== lsrB (Autoinducer 2-binding protein LsrB), Yersinia pestis [Q74PW2] ==

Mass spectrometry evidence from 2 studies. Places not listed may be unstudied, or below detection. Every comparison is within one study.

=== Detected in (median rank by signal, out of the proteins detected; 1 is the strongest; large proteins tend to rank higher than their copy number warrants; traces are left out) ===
- flea proventriculus (Yersinia pestis with Xenopsylla cheopis) [no. 57 of 1300 (1 study)]

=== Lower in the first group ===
- hdfR deletion vs wild type, grown at 21 °C, in Yersinia pestis KIM10+ grown in LB broth at 21 °C to mid-exponential phase: 1.8× (n=5)
- hdfR deletion vs wild type, grown at 37 °C, in Yersinia pestis KIM10+ grown in LB broth at 37 °C to mid-exponential phase: 2.1× (n=5)